## Rattus norvegicus Gapdh-ps17 – glyceraldehyde-3-phosphate dehydrogenase (phosphorylating)

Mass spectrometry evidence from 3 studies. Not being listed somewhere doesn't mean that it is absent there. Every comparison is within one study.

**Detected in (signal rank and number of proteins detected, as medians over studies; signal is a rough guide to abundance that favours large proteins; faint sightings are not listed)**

skeletal muscle: rank 38 of 3400 (1 study)
lung: rank 190 of 5100 (1 study)
PC12 cells: rank 1600 of 3900 (1 study)

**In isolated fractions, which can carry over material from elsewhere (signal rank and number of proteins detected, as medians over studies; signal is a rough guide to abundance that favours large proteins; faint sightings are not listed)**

liver, microsomes: rank 1300 of 5400 (1 study)

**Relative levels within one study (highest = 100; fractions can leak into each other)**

skeletal muscle 100, kidney 14, lung 6, testis 5

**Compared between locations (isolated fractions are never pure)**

Rattus norvegicus | lung vs kidney | 2.6× lower (n=4)
Rattus norvegicus | leg muscle vs kidney | 7.7× higher (n=4)
Rattus norvegicus | testis vs kidney | 2.9× lower (n=4)